Title: Chlorocebus sabaeus CXXC motif containing zinc binding protein (CZIB)

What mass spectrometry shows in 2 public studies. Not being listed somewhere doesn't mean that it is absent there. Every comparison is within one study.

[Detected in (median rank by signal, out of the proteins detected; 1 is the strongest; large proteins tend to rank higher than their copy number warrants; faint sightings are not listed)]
- COS-7 cells	no. 4300 of 7900 (1 study)
- Vero E6 cells	no. 4100 of 6100 (1 study)
- Vero E6 cells (Chlorocebus sabaeus with Severe acute respiratory syndrome coronavirus 2)	no. 4100 of 6100 (1 study)